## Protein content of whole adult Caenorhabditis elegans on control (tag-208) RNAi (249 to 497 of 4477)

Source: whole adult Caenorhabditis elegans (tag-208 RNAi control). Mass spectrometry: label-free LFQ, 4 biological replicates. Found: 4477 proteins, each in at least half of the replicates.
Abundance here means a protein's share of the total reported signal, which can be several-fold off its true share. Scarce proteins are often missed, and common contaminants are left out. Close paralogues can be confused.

Rab GDP dissociation inhibitor (gdi-1): 800 ppm; Large ribosomal subunit protein uL6 (rpl-9): 800 ppm; Uncharacterized helicase C28H8.3 (C28H8.3): 790 ppm; Hydroxyacid-oxoacid transhydrogenase, mitochondrial (hphd-1): 790 ppm; Large ribosomal subunit protein eL33 (rpl-35A): 780 ppm, found in 3 of 4; T-complex protein 1 subunit delta (cct-4): 780 ppm; NEPrilysin metallopeptidase family (nep-17): 780 ppm; Probable ornithine aminotransferase, mitochondrial (oatr-1): 780 ppm; Leucine--tRNA ligase (lars-1): 780 ppm; Aspartic protease 1 (asp-1): 780 ppm; Thioredoxin domain-containing protein (C35B1.5): 780 ppm; Protein arginine N-methyltransferase 1 (prmt-1): 770 ppm; Calponin homology domain-containing protein (chdp-1): 770 ppm; Pyruvate carboxylase 1 (pyc-1): 770 ppm; Galectin (lec-6): 770 ppm; Large ribosomal subunit protein eL24 (rpl-24): 760 ppm; Profilin-1 (pfn-1): 760 ppm; Myosin-2 essential light chain (mlc-5): 760 ppm; ACEtyl-CoA Regulator (acer-1): 760 ppm; Transaldolase (tald-1): 760 ppm; CUE domain-containing protein (CELE_Y71F9AL.9): 760 ppm; Clustered mitochondria protein homolog (clu-1): 750 ppm.
Protein Up-regulated in Daf-2(Gf) (pud-1.2): 750 ppm; Homologous to Drosophila SQD (Squid) protein (sqd-1): 740 ppm; 2,3-bisphosphoglycerate-independent phosphoglycerate mutase (ipgm-1): 740 ppm; NADH dehydrogenase [ubiquinone] 1 alpha subcomplex subunit 8 (CELE_Y54F10AM.5): 730 ppm; Large ribosomal subunit protein uL5A (rpl-11.1): 730 ppm; MBF (Multiprotein bridging factor) transcriptional coactivator (mbf-1): 720 ppm; Threonine--tRNA ligase, cytoplasmic (tars-1): 720 ppm; Calcium-transporting ATPase (sca-1): 720 ppm; Alanine--tRNA ligase, cytoplasmic (aars-2): 720 ppm; arginine kinase (CELE_W10C8.5): 710 ppm; GCN (Yeast General Control Nondrepressible) homolog (gcn-1): 710 ppm; rRNA 2'-O-methyltransferase fibrillarin (fib-1): 700 ppm; NADP-dependent oxidoreductase domain-containing protein (CELE_T08H10.1): 700 ppm; Translational repressor ifet-1 (ifet-1): 700 ppm; T-complex protein 1 subunit alpha (cct-1): 700 ppm; Elongation factor Tu homologue (tufm-1): 700 ppm; Glyceraldehyde-3-phosphate dehydrogenase 1 (gpd-1): 690 ppm, found in 3 of 4; Carboxypeptidase (CELE_K10C2.1): 680 ppm; Glucose-6-phosphate isomerase (gpi-1): 680 ppm; DAF-16/FOXO Controlled, germline Tumor affecting (dct-18): 680 ppm; Guanyl-specific ribonuclease pgl-1 (pgl-1): 680 ppm; Aspartate aminotransferase (got-2.2): 680 ppm.
C. Elegans Y-box (cey-3): 680 ppm; Dynein heavy chain, cytoplasmic (dhc-1): 670 ppm; Prion-like (glutamine/asparagine-rich) domain bearing protein pqn-59 (pqn-59): 670 ppm; Peptidyl-prolyl cis-trans isomerase 1 (cyn-1): 670 ppm; alanine transaminase (C32F10.8): 670 ppm, found in 3 of 4; Succinate dehydrogenase [ubiquinone] flavoprotein subunit, mitochondrial (sdha-1): 670 ppm; Laminin-like protein epi-1 (epi-1): 660 ppm; Spectrin beta chain (unc-70): 660 ppm; Prolyl Amino-acyl tRNA Synthetase (pars-1): 660 ppm; Non-muscle MYosin (nmy-2): 660 ppm; Eukaryotic Initiation Factor (eif-3.j): 660 ppm; Kettin homolog (ketn-1): 660 ppm; Acidic leucine-rich nuclear phosphoprotein 32-related protein 2 (T19H12.2): 660 ppm; Large ribosomal subunit protein eL37 (rpl-37.2): 660 ppm; La-related protein 1 (larp-1): 660 ppm; Adenylate kinase (let-754): 650 ppm; Fatty acid-binding protein homolog 9 (lbp-9): 650 ppm; Fructose-1,6-BiPhosphatase (fbp-1): 650 ppm; DUF148 domain-containing protein (CELE_Y47G6A.15): 650 ppm; Phosphoethanolamine N-methyltransferase 1 (pmt-1): 650 ppm; 6-phosphogluconate dehydrogenase, decarboxylating (T25B9.9): 650 ppm; Probable V-type proton ATPase subunit G (vha-10): 650 ppm.
Isoleucine--tRNA ligase, cytoplasmic (iars-1): 650 ppm; Glycine cleavage system P protein (gldc-1): 640 ppm; NADH dehydrogenase [ubiquinone] 1 alpha subcomplex subunit 10, mitochondrial (nuo-4): 640 ppm; Probable V-type proton ATPase subunit H 2 (vha-15): 640 ppm; Twitchin (unc-22): 640 ppm; Regulator of Microtubule Dynamics (rmd-2): 640 ppm; Cytochrome b-c1 complex subunit 7 (CELE_T02H6.11): 640 ppm; Mitochondrial import inner membrane translocase subunit tim-13 (tin-13): 640 ppm; ABC transporter, class F (abcf-2): 640 ppm; Myosin-1 (myo-1): 630 ppm; Myosin-3 (myo-3): 630 ppm; 4-hydroxyphenylpyruvate dioxygenase (hpd-1): 630 ppm; ACid Phosphatase family (acp-6): 630 ppm; Pyruvate dehydrogenase E1 component subunit beta, mitochondrial (pdhb-1): 630 ppm; 26S protease regulatory subunit 6A (rpt-5): 630 ppm; ATP-dependent RNA helicase glh-1 (glh-1): 620 ppm; Protein CDV3 homolog (CELE_F42A10.5): 620 ppm; Uncharacterized protein F13E6.1 (F13E6.1): 620 ppm; Ribosomal Protein, Large subunit (rpl-14): 620 ppm; GYF domain-containing protein gyf-1 (gyf-1): 620 ppm; Heat Shock Protein (hsp-70): 620 ppm, found in 3 of 4; Proteasome Regulatory Particle, Non-ATPase-like (rpn-1): 620 ppm.
Basement membrane proteoglycan (unc-52): 620 ppm; Probable isocitrate dehydrogenase [NAD] subunit alpha, mitochondrial (idha-1): 620 ppm; Insulin-degrading enzyme (CELE_F44E7.4): 610 ppm; Heat Shock Protein (hsp-25): 610 ppm; Probable arginine kinase ZC434.8 (ZC434.8): 610 ppm; Cytochrome b-c1 complex subunit 6 (CELE_T27E9.2): 610 ppm; Dihydrolipoyllysine-residue acetyltransferase component of pyruvate dehydrogenase complex, mitochondrial (dlat-1): 610 ppm; Electron transfer flavoprotein subunit beta (CELE_F23C8.5): 600 ppm; Myotactin form B (let-805): 600 ppm; Moesin/ezrin/radixin homolog 1 (erm-1): 600 ppm; 26S proteasome non-ATPase regulatory subunit 3 (rpn-3): 590 ppm; Ras GTPase-activating protein-binding protein gtbp-1 (gtbp-1): 590 ppm; Ubiquitin-like protein 1-ribosomal protein eS31 fusion protein (rps-27A): 590 ppm; Bifunctional glyoxylate cycle protein (icl-1): 590 ppm; Large ribosomal subunit protein eL31 (rpl-31): 590 ppm, found in 3 of 4; Propionyl Coenzyme A Carboxylase Beta subunit (pccb-1): 590 ppm; Vitellogenin-4 (vit-4): 580 ppm, found in 3 of 4; T20D4.11-like domain-containing protein (CELE_T13F3.6): 580 ppm; Probable serine/threonine-protein phosphatase PP2A regulatory subunit (paa-1): 580 ppm; Dimethylglycine dehydrogenase, mitochondrial (CELE_Y37E3.17): 580 ppm; C. Elegans Y-box (cey-4): 580 ppm; Annexin (nex-1): 570 ppm.
MethylCrotonoyl-Coenzyme A Carboxylase (Alpha) (mccc-1): 570 ppm, found in 3 of 4; Protein disulfide-isomerase A6 homolog (pdi-6): 570 ppm; Eukaryotic translation initiation factor 3 subunit B (eif-3.B): 570 ppm; Calponin-like protein clik-2 (clik-2): 560 ppm; Small ribosomal subunit protein uS12 (rps-23): 560 ppm; Multifunctional protein pyr-1 (pyr-1): 560 ppm; Suppressor of ZYg-1 (szy-2): 560 ppm; NLPC_P60 domain-containing protein (CELE_H03A11.2): 560 ppm; Asparagine--tRNA ligase, cytoplasmic (nars-1): 560 ppm; DEAD boX helicase homolog (ddx-17): 550 ppm; Neuronal calcium sensor 2 (ncs-2): 550 ppm; NADH dehydrogenase [ubiquinone] 1 beta subcomplex subunit 10 (CELE_F59C6.5): 550 ppm; Initiation Factor 4G (eIF4G) family (ifg-1): 550 ppm; Protein pat-12 (pat-12): 550 ppm; Major Sperm protein Domain containing (msd-2): 550 ppm; Peptidylprolyl isomerase (fkb-5): 540 ppm; CTP synthase (ctps-1): 540 ppm; Cytochrome c oxidase subunit 5A, mitochondrial (cox-5A): 540 ppm; Paralysed Arrest at Two-fold (pat-10): 530 ppm; Probable glutamine--tRNA ligase (qars-1): 530 ppm; Small ubiquitin-related modifier (smo-1): 520 ppm; 26S proteasome non-ATPase regulatory subunit 1 (rpn-2): 520 ppm.
Protein tfg-1 (tfg-1): 520 ppm; Cytochrome b-c1 complex subunit Rieske, mitochondrial (isp-1): 510 ppm; Adenylosuccinate synthetase (adss-1): 510 ppm; CYtochrome C (cyc-1): 510 ppm; Endoplasmic reticulum chaperone BiP homolog (hsp-4): 510 ppm; AT hook Transcription Factor family (attf-2): 500 ppm; Probable pyruvate dehydrogenase E1 component subunit alpha, mitochondrial (pdha-1): 500 ppm; Protein phosphatase ppm-1.G (ppm-1.G): 500 ppm; Transcriptional activator plp-1 (plp-1): 500 ppm; Aspartate aminotransferase, cytoplasmic (got-1.2): 500 ppm; HnRNP A1 homolog (hrp-2): 500 ppm; Intermediate filament protein ifa-1 (ifa-1): 500 ppm; Aspartate--tRNA ligase, cytoplasmic (dars-1): 500 ppm, found in 3 of 4; 26S proteasome regulatory subunit 7 (rpt-1): 500 ppm; FERM domain (Protein4.1-ezrin-radixin-moesin) family (frm-1): 490 ppm; Spliceosome RNA helicase DDX39B homolog (hel-1): 490 ppm; Cysteinyl Amino-acyl tRNA Synthetase (cars-1): 490 ppm; Laminin-like protein lam-2 (lam-2): 490 ppm; 3-hydroxyisobutyryl-CoA hydrolase, mitochondrial (hach-1): 490 ppm; MICOS complex subunit MIC19 (chch-3): 490 ppm; Probable S-adenosylmethionine synthase 3 (sams-3): 490 ppm, found in 3 of 4; Alcohol/Ribitol Dehydrogenase family (ard-1): 490 ppm.
Nuclear Pore complex Protein (npp-21): 490 ppm; Triosephosphate isomerase (tpi-1): 490 ppm; LAMinin related. See also lmb (lam-1): 490 ppm; Myosin regulatory light chain 2 (mlc-2): 480 ppm; Eukaryotic translation initiation factor 3 subunit C (eif-3.C): 480 ppm; Calmodulin (cmd-1): 480 ppm; GrpE protein homolog, mitochondrial (C34C12.8): 480 ppm; Myosin regulatory light chain (mlc-4): 480 ppm; Mitochondrial import inner membrane translocase subunit Tim8 (ddp-1): 480 ppm; Conserved regulator of innate immunity protein 3 (cri-3): 480 ppm; Na(+)/H(+) exchange regulatory cofactor-like protein nrfl-1 (nrfl-1): 480 ppm; Glycine--tRNA ligase (gars-1): 480 ppm; Clathrin light chain (clic-1): 480 ppm; MICOS complex subunit MIC60-1 (immt-1): 480 ppm; Probable methylenetetrahydrofolate reductase (NADPH) (mthf-1): 470 ppm; Proteasome subunit alpha type-5 (pas-5): 470 ppm; Aminopeptidase-like protein AC3.5 (AC3.5): 470 ppm; Ribosomal Protein, Small subunit (rps-24): 470 ppm; SXP/RAL-2 family protein Ani s 5-like cation-binding domain-containing protein (C42D4.1): 470 ppm; Leucine aminopeptidase 1 (lap-1): 470 ppm; Chromosome-Segregation and RNAi deficient (csr-1): 470 ppm; Probable serine--tRNA ligase, cytoplasmic (sars-1): 470 ppm.
Large ribosomal subunit protein uL23A (rpl-23A.1): 470 ppm, found in 3 of 4; Succinate--CoA ligase [ADP/GDP-forming] subunit alpha, mitochondrial (sucl-1): 460 ppm; Eukaryotic translation initiation factor 3 subunit L (eif-3.L): 460 ppm; UreidoPropionase Beta (upb-1): 460 ppm; Probable NADH dehydrogenase [ubiquinone] flavoprotein 2, mitochondrial (nduv-2): 460 ppm; Dolichyl-diphosphooligosaccharide--protein glycosyltransferase subunit 1 (ribo-1): 460 ppm; Invertebrate LYSozyme (ilys-5): 460 ppm; Probable dynactin subunit 2 (dnc-2): 460 ppm; Isocitrate dehydrogenase (idhg-1): 450 ppm; Glucosidase 2 subunit beta (CELE_ZK1307.8): 450 ppm; Putative deoxyribose-phosphate aldolase (F09E5.3): 450 ppm; ATP synthase F(0) complex subunit e, mitochondrial (CELE_R04F11.2): 450 ppm; C. Elegans Y-box (cey-1): 450 ppm; Acetoacetyl-CoA synthetase (sur-5): 450 ppm; Heterogeneous nuclear ribonucleoprotein A1 (hrpa-1): 450 ppm; Peptidylprolyl isomerase (fkb-6): 450 ppm; Aspartyl aminopeptidase (dnpp-1): 450 ppm, found in 3 of 4; Intermediate filament protein ifa-2 (mua-6): 450 ppm; Acyl CoA DeHydrogenase (acdh-12): 440 ppm; Probable coatomer subunit beta' (copb-2): 440 ppm; Cytochrome c 2.1 (cyc-2.1): 440 ppm; Acetyl-CoA C-acetyltransferase (CELE_T02G5.7): 440 ppm.
Perilipin-1 homolog (plin-1): 440 ppm; Proteasome subunit alpha type-1 (pas-6): 440 ppm; D-2-hydroxyglutarate dehydrogenase, mitochondrial (CELE_F54D5.12): 440 ppm; AO66 ankyrin (unc-44): 440 ppm; Conserved Cysteine/Glycine domain protein (ccg-1): 440 ppm; Proteasome Regulatory Particle, Non-ATPase-like (rpn-5): 440 ppm; Galectin (lec-5): 440 ppm; D-3-phosphoglycerate dehydrogenase (C31C9.2): 430 ppm; Fumarylacetoacetase (fah-1): 430 ppm; Phenylalanine--tRNA ligase beta subunit (fars-3): 430 ppm; Methionine--tRNA ligase, cytoplasmic (mars-1): 430 ppm; Probable prefoldin subunit 5 (pfd-5): 430 ppm; GTP-binding nuclear protein ran-1 (ran-1): 430 ppm, found in 3 of 4; Mitochondrial prohibitin complex protein 2 (phb-2): 430 ppm; Uncharacterized protein F08B12.4 (F08B12.4): 430 ppm; Histone H4 (his-1): 430 ppm; UTP--glucose-1-phosphate uridylyltransferase (CELE_K08E3.5): 430 ppm; LIM zinc-binding domain-containing protein (tag-273): 430 ppm; Glutathione S-transferase P (gst-1): 430 ppm, found in 3 of 4; Succinate--CoA ligase [ADP-forming] subunit beta, mitochondrial (suca-1): 430 ppm; Coatomer subunit alpha (copa-1): 420 ppm; Prefoldin subunit 2 (pfd-2): 420 ppm.
Uncharacterized protein F15G9.1 (F15G9.1): 420 ppm; Mesocentin (dig-1): 420 ppm; ATP synthase F(0) complex subunit B1, mitochondrial (asb-1): 420 ppm; Ubiquilin (ubql-1): 420 ppm; Proteasome subunit alpha type-7 (pas-4): 420 ppm; phosphoglucomutase (alpha-D-glucose-1,6-bisphosphate-dependent) (CELE_R05F9.6): 420 ppm; Transthyretin-like protein 2 (ttr-2): 410 ppm; Dihydropyrimidine dehydrogenase [NADP(+)] (dpyd-1): 410 ppm; Proteasome Regulatory Particle, Non-ATPase-like (rpn-8): 410 ppm; Probable 26S proteasome regulatory subunit 6B (rpt-3): 410 ppm; Probable arginine--tRNA ligase, cytoplasmic (rars-1): 410 ppm; Peptidyl-prolyl cis-trans isomerase 3 (cyn-3): 410 ppm; Putative H/ACA ribonucleoprotein complex subunit 2-like protein (Y48A6B.3): 410 ppm; Eukaryotic Initiation Factor (eif-2alpha): 410 ppm; Putative phospholipase B-like 2 (F09B12.3): 410 ppm; Aggrecan core protein (CELE_T23E7.2): 410 ppm; Tripeptidyl-peptidase 2 (tpp-2): 410 ppm; SAP domain-containing protein (CELE_Y53G8AR.6): 410 ppm; CU (Copper) Chaperonin (cuc-1): 410 ppm; UPF0375 protein ule-4 (ule-4): 400 ppm; DeHydrogenases, Short chain (dhs-28): 400 ppm; Putative peroxisomal biogenesis factor 19 (prx-19): 400 ppm.
Probable 3-hydroxyacyl-CoA dehydrogenase B0272.3 (B0272.3): 400 ppm, found in 3 of 4; ABC transporter, class F (abcf-1): 400 ppm; Phosphoglucomutase-2 (CELE_Y43F4B.5): 400 ppm; DUF4440 domain-containing protein (CELE_Y105C5B.5): 400 ppm; protein-disulfide reductase (CELE_R05H5.3): 400 ppm; Stress-induced-phosphoprotein 1 (sti-1): 400 ppm; DeHydrogenases, Short chain (dhs-25): 400 ppm.